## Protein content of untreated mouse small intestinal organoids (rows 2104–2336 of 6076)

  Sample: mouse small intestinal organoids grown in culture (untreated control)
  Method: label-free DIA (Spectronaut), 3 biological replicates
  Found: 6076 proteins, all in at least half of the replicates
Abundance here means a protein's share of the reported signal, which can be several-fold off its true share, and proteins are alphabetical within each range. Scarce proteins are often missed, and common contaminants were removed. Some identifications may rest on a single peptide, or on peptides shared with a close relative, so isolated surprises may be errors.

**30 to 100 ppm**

  Aarsd1
  Abr
  Acaa1b
  Acaca
  Acot11
  Acot8
  Acsl4
  Afg3l1
  Ak6
  Ankfy1
  Anxa3
  Ap4e1
  Arfgap2
  Arhgef16
  Arid1a
  Atl2
  Atl3
  Atp1b3
  Atp6v1g1
  Aup1
  Babam1
  Baiap2
  Bcas2
  Bop1
  Btf3l4
  Cbr4
  Cck
  Cd81
  Cdc123
  Cdc73
  Cdk4
  Cdk9
  Cgref1
  Chordc1
  Cirbp
  Clic6
  Cnot6l
  Comtd1
  Cops5
  Cops8
  Coro7
  Cpt1a
  Crot
  Ctps2
  Cyp2a4/Cyp2a5/Cyp2a12
  Cyp4b1
  Cyp4f14
  Dap3
  Dcaf8
  Ddx18
  Ddx54
  Deptor
  Dhodh
  Diaph1
  Dicer1
  Dnajb12
  Dnajc11
  Drap1
  Dync1i2
  Eed
  Efhd2
  Eif4a2
  Eif4ebp1
  Elp2
  Elp3
  Emc2
  Emc8
  Emilin1
  Eml2
  Erbin
  Erlin1
  Etfdh
  Exosc2
  Fam98b
  Far2
  Fars2
  Fbp1
  Fdxr
  Fermt1
  Fnbp4
  Frg1
  Fxn
  Galnt2
  Gatd3
  Gca
  Ggt1
  Gmppa
  Gnai2
  Gnas
  Gnb2
  Grb2
  Grsf1
  Gsta2
  Hmgcl
  Hmgn1
  Hmgn5
  Hook1
  Hpcal1
  Huwe1
  Ifi27l2b
  Ifitm2
  Ints11
  Iqgap2
  Itgb4
  Kiaa0319l
  Lamtor2
  Lrrc40
  Lyar
  Lyrm4
  M6pr
  Map4
  Mccc1
  Me1
  Mecr
  Memo1
  Mical1
  Micu2
  Mmrn1
  Mob2
  Mob4
  Mpi
  Mprip
  Mpst
  Mrpl10
  Mrpl11
  Mrpl34
  Mrpl41
  Mrpl44
  Mrpl51
  Mrpl9
  Mrps26
  Mrps6
  Mtco1
  Mtx2
  Myo1c
  Nae1
  Ncoa5
  Ndufa3
  Nelfe
  Nipsnap2
  Nptn
  Nt5c2
  Nudt7
  Nup88
  Opa1
  Pafah2
  Pcca
  Pcmt1
  Pcsk9
  Pcyox1l
  Pdcl3
  Pex14
  Plekha6
  Plrg1
  Plxnb2
  Pm20d1
  Pold2
  Poldip3
  Polr2a
  Polr2e
  Ppig
  Ppip5k2
  Ppp3ca
  Ppp4c
  Praf2
  Prap1
  Prpf38b
  Psmb10
  Psmg2
  Ptcd2
  Racgap1
  Ranbp3
  Rbm12
  Rbm17
  Retsat
  Rnaset2
  RO60
  Rpp25l
  Rrp15
  RtcA
  Rtf1
  Scarb2
  Sccpdh
  Sdad1
  Sdcbp
  Sec63
  Septin2
  Septin6
  Setd3
  Sfn
  Sh3bgrl2
  Sh3bgrl3
  Slc25a12
  Slc25a13
  Slc25a45
  Snrpb2
  Sox17
  Sox9
  Spcs1
  Sptlc2
  Srpra
  Srrm1
  Srsf4
  Surf1
  Tars2
  Tbcc
  Timm17b
  Timm29
  Timm8a1
  Tmed5
  Tmem11
  Tmem19
  Tmem214
  Tor1aip1
  Tpk1
  Tpmt
  Tpp2
  Trmt10c
  Tst
  Tvp23b
  Tyms
  Ube2c
  Ube4a
  Uhrf1
  Usp15
  Usp9x
  Utp14a
  Utp18
  Vps28
  Wwp1
  Xpot
  Xrcc5
  Zbtb8os